Endogenous peptides of proglucagon-reporter-positive versus reporter-negative cells from human ileal organoids

Human ileal organoids were engineered to express the fluorescent protein Venus from the proglucagon (GCG) gene, which labels GLP-1-producing L-cells. Cells were dissociated and flow-sorted into Venus-positive and Venus-negative populations. Endogenous peptides from each population were extracted and identified by nano LC-MS/MS. The negative population contains all the other epithelial cell types of the organoid.

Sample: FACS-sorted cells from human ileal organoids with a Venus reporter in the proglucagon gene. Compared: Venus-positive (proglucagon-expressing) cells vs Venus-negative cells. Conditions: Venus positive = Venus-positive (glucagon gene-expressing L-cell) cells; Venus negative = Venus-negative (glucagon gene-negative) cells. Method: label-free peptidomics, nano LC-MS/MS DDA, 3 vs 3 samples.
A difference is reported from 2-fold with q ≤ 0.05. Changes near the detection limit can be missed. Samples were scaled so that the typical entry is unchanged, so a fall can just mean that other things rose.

Of 39 proteins compared, 7 were higher and 5 lower in “Venus positive” than in “Venus negative”.

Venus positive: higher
Gene name	Name	Factor	Replicates agreeing
PYY	Peptide YY	33x	3/3
NTS	Neurotensin/neuromedin N	11x	3/3
PCSK1	Neuroendocrine convertase 1	4x	3/3
CHGA	Chromogranin-A	2.7x	3/3

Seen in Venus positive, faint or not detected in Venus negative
Gene name	Protein name	Replicates detected
GCG	Pro-glucagon	3/3
PPY	Pancreatic polypeptide prohormone	3/3
PCSK1N	ProSAAS	3/3

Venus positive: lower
Symbol	Protein name	Factor	Replicates agreeing
TMSB4X	Thymosin beta-4	3.1x	3/3

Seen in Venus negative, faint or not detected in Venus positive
Symbol	Name	Replicates detected
TFF3	Trefoil factor 3	3/3
SPINK4	Serine protease inhibitor Kazal-type 4	3/3
TMSB10	Thymosin beta-10	3/3
SST	Somatostatin	3/3

The reporter-positive cells are richer in typical ileal L-cell hormones: peptide YY, neurotensin, proglucagon and pancreatic polypeptide. They also carry more of the processing enzyme PC1/3 and proSAAS. The goblet-cell products trefoil factor 3 and SPINK4 were detected only in the negative population, as was somatostatin, which is made by separate D-cells. Peptide identifications cover a limited set of mostly secreted and abundant proteins. The replicates are repeat sorts from a single engineered organoid line derived from one donor, not separate individuals.